Title: Zea mays C0HHC4 (Nucleoside diphosphate kinase)

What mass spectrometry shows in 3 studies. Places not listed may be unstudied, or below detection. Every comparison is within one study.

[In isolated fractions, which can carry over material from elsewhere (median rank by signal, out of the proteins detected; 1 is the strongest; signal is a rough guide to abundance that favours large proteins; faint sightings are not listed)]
- leaf, depleted of abundant proteins	rank 75 of 2100 (1 study)
- root apoplast, apoplastic fluid	rank 81 of 1200 (1 study)
- root, soluble fraction	rank 160 of 1100 (1 study)